== Cricetulus griseus I79_012828 Histone H4 [G3HPV7] ==

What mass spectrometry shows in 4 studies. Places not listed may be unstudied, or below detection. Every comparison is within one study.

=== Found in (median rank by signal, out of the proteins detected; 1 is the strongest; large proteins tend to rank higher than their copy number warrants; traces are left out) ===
  CHO-K1GS cells; no. 52 of 4700 (1 study)
  CHO-K1 cells; no. 770 of 4400 (3 studies, 4 to 1200)

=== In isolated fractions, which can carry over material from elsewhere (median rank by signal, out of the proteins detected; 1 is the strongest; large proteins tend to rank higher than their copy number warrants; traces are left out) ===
  CHO cells, subcellular fractions pooled; no. 180 of 4600 (1 study)